# Uncharacterized protein (TJP3), Gallus gallus

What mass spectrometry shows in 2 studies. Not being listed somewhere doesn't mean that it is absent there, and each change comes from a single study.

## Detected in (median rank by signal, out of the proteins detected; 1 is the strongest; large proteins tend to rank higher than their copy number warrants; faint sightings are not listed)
- bursa of Fabricius (Gallus gallus with Reticuloendotheliosis virus)  rank 3200 of 5600 (1 study)

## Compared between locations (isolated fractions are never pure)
- migrasomes (collagen) vs cell body — Gallus gallus embryo cells — 2.4× lower (n=3)
- migrasomes (trypsin) vs cell body — Gallus gallus embryo cells — 2.2× lower (n=2)